Homo sapiens BBS2 BBSome complex member BBS2

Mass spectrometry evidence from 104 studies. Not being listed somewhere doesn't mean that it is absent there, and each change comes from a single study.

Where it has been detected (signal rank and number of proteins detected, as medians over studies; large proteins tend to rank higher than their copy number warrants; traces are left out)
- fibroblasts; #1300 of 4700 (2 studies, 1200 to 1400)
- articular chondrocytes; #2200 of 7200 (1 study)
- differentiated neurons; #1600 of 3200 (1 study)
- testis; #2200 of 5700 (1 study)
- cortical organoids; #2500 of 4800 (1 study)
- nasal epithelium ALI culture; #2400 of 4300 (1 study)
- right atrium; #2700 of 5300 (1 study)
- sperm; #2600 of 5000 (3 studies, 2400 to 3000)
- nasal epithelium ALI culture (Homo sapiens with Severe acute respiratory syndrome coronavirus 2); #2500 of 4300 (1 study)
- substantia nigra; #2800 of 5200 (1 study)
- brain organoids (Homo sapiens with Oropouche virus); #2800 of 5200 (1 study)
- bronchoalveolar lavage fluid; #2800 of 4600 (1 study)
- craniopharyngioma; #2500 of 3600 (1 study)
- embryoid bodies; #4000 of 9000 (1 study)
- cerebral organoids; #3500 of 7200 (2 studies, 3300 to 3700)
- pancreatic neuroendocrine neoplasm; #3500 of 7000 (1 study)
- pancreatic islets; #3500 of 6900 (1 study)
- iPSC-derived astrocytes; #3600 of 6900 (2 studies, 3000 to 4300)
- iPSC-derived neural cells; #4100 of 8300 (1 study)
- midbrain organoids; #3600 of 6300 (1 study)
- GSC456 glioblastoma stem cells; #3800 of 7000 (1 study)
- U2OS cells; #4300 of 8700 (1 study)
- kidney tubular epithelial cells; #4400 of 9200 (1 study)
- left atrium; #3400 of 5300 (1 study)
- adrenal gland; #4100 of 6900 (2 studies)
- 2-cell embryo; #3900 of 6100 (1 study)
- skin fibroblasts; #3800 of 5700 (3 studies, 1700 to 4700)
- Jurkat cells; #4400 of 7600 (2 studies, 4100 to 4700)
- HEK293T cells; #4500 of 7700 (8 studies, middle half 3400 to 6000)
- valve interstitial cells; #4500 of 7600 (1 study)
- iPSC-derived dopaminergic neurons; #4800 of 8800 (1 study)
- LNCaP cells; #4900 of 8800 (1 study)
- medulloblastoma; #4700 of 8200 (1 study)
- medulloblastoma tumor; #4800 of 8300 (1 study)
- MAST109 cells; #4900 of 8700 (1 study)
- skin tumor; #4300 of 6500 (1 study)
- Mast97 cells; #5000 of 8700 (1 study)
- mesenchymal stem cells; #4300 of 6300 (1 study)
- NCI-H660 cells; #5200 of 9500 (1 study)
- kidney; #4300 of 6400 (1 study)
- KCNR cells; #5100 of 8700 (1 study)
- iPSC-derived astrocytes (Homo sapiens with JC polyomavirus); #4700 of 7600 (1 study)
- PC-3 cells; #5200 of 9000 (1 study)
- D283 Med cells; #5400 of 9600 (1 study)
- prefrontal cortex; #5100 of 8500 (1 study)
- iPSC-derived retinal pigment epithelium; #4800 of 7600 (1 study)
- iPSC-derived neuronal cells; #5000 of 7600 (1 study)
- T-REx-293 cells; #5600 of 8900 (1 study)
- HEK293 Flp-In cells; #5500 of 8400 (1 study)
- HEK293 cells; #5800 of 8900 (4 studies, 3500 to 6200)
- SH-SY5Y cells; #6000 of 9400 (3 studies, 5000 to 6300)
- colorectal tumor; #6400 of 10000 (1 study)
- MDA-MB-231 cells; #6200 of 9300 (2 studies, 6100 to 6400)
- lung; #6400 of 9800 (2 studies, 6100 to 6700)
- prostate cancer cells; #6500 of 9600 (1 study)
- 1321N1 cells; #7500 of 11000 (1 study)

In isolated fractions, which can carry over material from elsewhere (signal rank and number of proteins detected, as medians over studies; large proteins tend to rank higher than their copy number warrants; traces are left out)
- MDA-MB-231 cells, mitochondria; #370 of 2100 (1 study)

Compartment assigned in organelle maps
- cytosol; NCI-H2009 cells, NCI-H727 cells

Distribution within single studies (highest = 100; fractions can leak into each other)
- central nervous system cancer cell lines 100, thyroid cancer cells 95, soft tissue cancer cell lines 73, endometrium cancer cell lines 59, down to stomach cancer cell lines 35
- MDA-MB-157 cells 100, T47D cells 96, HCC38 cells 75, HCC1419 cells 74, down to BT-20 cells 36
- embryoid bodies 100, foreskin fibroblasts 29, embryonic stem cells 27
- A3 cells 100, Jurkat cells 89, MOLT-14 cells 73, MOLT-4 cells 69, down to REH cells 19
- MDA-MB-231 cells mitochondria 100, MCF-12F cells mitochondria 6, T47D cells mitochondria 2
- fractions of HEK293T cells: SEC61b-positive ER membrane vesicles 100, microsomes 68, whole 51

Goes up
- human 22Rv1 prostate cancer cells vs human RWPE-1 benign prostate epithelial cells | 22Rv1 prostate cancer cells vs benign RWPE-1 cells, both in MEM | 1.6-fold (n=3)
- human A431 epidermoid carcinoma cells | gefitinib (48 h) vs untreated, both with control siRNA | 1.4-fold (n=3)
- extracellular vesicles isolated from human amniotic fluid | term vs second trimester gestation | 2-fold (n=6)
- cultured human cells (FamC set) | Torin vs DMSO | 1.4-fold (n=4)
- human neocortex-derived neuroepithelial stem cell cultures | 30 days of differentiation vs undifferentiated stem cells | 8.5-fold (n=3)
- human neocortex-derived neuroepithelial stem cell cultures | 60 days of differentiation vs undifferentiated stem cells | 12-fold (n=3)
- human neocortex-derived neuroepithelial stem cell cultures | 90 days of differentiation vs undifferentiated stem cells | 11-fold (n=3)
- human neocortex-derived neuroepithelial stem cell cultures | 120 days of differentiation vs undifferentiated stem cells | 7.6-fold (n=2)
- embryoid bodies differentiated from human hi12 iPSCs vs human hi12 induced pluripotent stem cells | embryoid bodies vs iPSCs | 2.2-fold (n=3)
- embryoid bodies differentiated from human H9 embryonic stem cells vs human H9 embryonic stem cells | embryoid body differentiation vs undifferentiated stem cells | 3.6-fold (n=3)
- human HCT116 cells with auxin-inducible degron-tagged UPF1 | auxin-induced UPF1 depletion (12 h) vs DMSO | 1.6-fold (n=3)
- human HCT116 cells with auxin-inducible degron-tagged UPF1 | auxin-induced UPF1 depletion (24 h) vs DMSO | 1.6-fold (n=4)
- human HEK293T cells | HBO1 overexpression vs empty vector | quantified only in HBO1 overexpression (n=3)
- human HFFF-TERT fibroblasts | MG132 (from 2 h after infection) vs no MG132, in vaccinia virus infection at 12 h | 1.6-fold (n=3)
- NP-40-insoluble fraction of human IMR90 lung fibroblasts | replicative senescent vs proliferative | 1.6-fold (n=4)
- NP-40-insoluble fraction of human IMR90 lung fibroblasts | replicative senescent vs proliferative, both ATP-supplemented | 1.6-fold (n=4)
- total lysate of human IMR90 lung fibroblasts | replicative senescent vs proliferative | 1.6-fold (n=4)
- proliferative early-passage human IMR90 lung fibroblasts | serum starvation (0.01% FBS, 1 day) vs complete medium | 2.3-fold (n=3)
- human IMR90 lung fibroblasts | replicative senescent vs proliferative cells | 1.8-fold (n=4)
- human IMR90 lung fibroblasts | replicative senescence vs proliferative cells | 1.9-fold (n=4)
- human hiPSC-derived Ngn2-induced neurons vs human hiPSCs | Ngn2-induced neurons (18 days) vs hiPSCs | quantified only in iN neurons (n=2)
- H9 human embryonic stem cells differentiating into induced neurons by NGN2 induction | day 2 vs day 0 of neuronal differentiation | 1.7-fold (n=2)
- H9 human embryonic stem cells differentiating into induced neurons by NGN2 induction | day 4 vs day 0 of neuronal differentiation | 2.8-fold (n=2)
- H9 human embryonic stem cells differentiating into induced neurons by NGN2 induction | day 6 vs day 0 of neuronal differentiation | 3.4-fold (n=2)
- H9 human embryonic stem cells differentiating into induced neurons by NGN2 induction | day 8 vs day 0 of neuronal differentiation | 3.7-fold (n=2); this study has 2 more such comparisons
- human iPSC-derived cells carrying doxycycline-inducible NGN2, cultured feeder-free | day 7 of neuronal induction vs undifferentiated iPSCs | 2.7-fold (n=3)
- human iPSC-derived cells carrying doxycycline-inducible NGN2, cultured feeder-free | day 14 of neuronal induction vs undifferentiated iPSCs | 3.2-fold (n=3)
- human LNCaP prostate cancer cells vs human RWPE-1 benign prostate epithelial cells | LNCaP prostate cancer cells vs benign RWPE-1 cells, both in MEM | 1.7-fold (n=3)
- human MCF7 breast cancer cells | long-term estrogen deprivation vs parental regular medium | 2.3-fold (n=3)
- human MDA-MB-231 breast cancer cells | palbociclib (7 days) vs DMSO, in serum-containing medium | 1.4-fold (n=2)
- human PC3 prostate cancer cells vs human RWPE-1 benign prostate epithelial cells | PC3 prostate cancer cells vs benign RWPE-1 cells, both in MEM | 2.7-fold (n=3)
- human ReNcell neural stem cells differentiated into neurons | day 3 vs day 0 of neuronal induction, 2D culture | 2-fold (n=2)
- human ReNcell neural stem cells differentiated into neurons | day 8 vs day 0 of neuronal induction, 2D culture | 3.1-fold (n=2)
- human ReNcell neural stem cells differentiated into neurons | day 18 vs day 0 of neuronal induction, 2D culture | 2.8-fold (n=2)
- human ReNcell neural stem cells differentiated into neurons | day 3 vs day 0 of neuronal induction, 3D culture | 1.5-fold (n=2); this study has 2 more such comparisons
- human SH-SY5Y neuroblastoma cells | differentiated vs undifferentiated, wild type | 1.7-fold (n=3)
- human SH-SY5Y neuroblastoma cells | differentiation for 10 days vs undifferentiated, wild type | 1.6-fold (n=3)

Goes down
- human Calu-3 lung adenocarcinoma cells | alpha variant SARS-CoV-2 (7 days) vs not infected | 1.3-fold (n=3)
- laser-microdissected epithelial cells from human fallopian tube lesions and high-grade serous carcinoma | STIL vs FOXJ1-negative epithelium | 2.3-fold (n=8)
- laser-microdissected epithelial cells from human fallopian tube lesions and high-grade serous carcinoma | invasive carcinoma vs FOXJ1-negative epithelium | 3-fold (n=6)
- human HEK293 cells | cycloheximide (100 µg/ml, 24 h) vs DMSO | 1.3-fold (n=3)
- human HEK293 cells | CC-885 (1 µM, 24 h) vs DMSO | 1.3-fold (n=3)
- human HEK293 wild-type cells | hypoxia (1% O2, 1 week) vs normoxia (21% O2) | 2.1-fold (n=3)
- human HEK293T cells | chronic heat stress 39 °C for 4 days vs 37 °C, wild type | 1.8-fold (n=3)
- proliferative early-passage human IMR90 lung fibroblasts | DMAG-17 (3 days) vs untreated | 3.2-fold (n=3)
- human induced pluripotent stem cells 201B7 vs human dermal fibroblasts HDF1388 in culture | iPSC 201B7 vs parental dermal fibroblasts | 3-fold (n=3)
- human MD55A3 melanoma cells | IFNγ (250 U/ml, 48 h) vs untreated | quantified only in Untreated (n=2)
- human NCI-H1944 lung adenocarcinoma cells | IFN-γ (24 h) vs no IFN-γ, both with PTP4A1 siRNA | 1.4-fold (n=3)
- human PSN1 pancreatic cancer cells | JNJ-64619178 plus indisulam (96 h) vs DMSO | 2.1-fold (n=8)
- human SW1222 colorectal cancer cells | hypoxia vs normoxia, both at pH 6.4 | 1.9-fold (n=3)
- human U251 glioblastoma cells under continuous temozolomide treatment | temozolomide for 6 days vs untreated | 1.7-fold (n=5)
- human U251 glioblastoma cells under continuous temozolomide treatment | temozolomide for 21 days vs untreated | 1.6-fold (n=5)
- tissue-engineered human veins | reconditioning with whole blood vs decellularized | 1.8-fold (n=15)

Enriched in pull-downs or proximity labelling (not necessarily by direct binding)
- anti-FLAG pull-downs from human HEK293T cells | FLAG-USP19 pull-down vs FLAG-MXRA8 pull-down | quantified only in USP19 bait (n=4)
- GFP-trap pull-downs from human RPE1 WDR34-knockout cells stably expressing GFP-tagged proteins, after DSP cross-linking | GFP-WDR34 wild type pull-down vs GFP alone | 2-fold (n=3)

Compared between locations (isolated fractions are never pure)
- Homo sapiens CD4+ T cells | nucleus vs cytosol, resting cells | 4-fold lower (n=3)
- laser-microdissected epithelial cells from human fallopian tube lesions and high-grade serous carcinoma | FOXJ1-positive vs FOXJ1-negative epithelium | 2.5-fold higher (n=25)
- Homo sapiens | islets vs exocrine tissue, non-pregnant | 2-fold higher (n=6)

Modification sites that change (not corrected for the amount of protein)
- S365 phosphorylation (Q9BXC9): human BT-474 cells | 10% serum (10 min) vs untreated | 4-fold higher (n=4)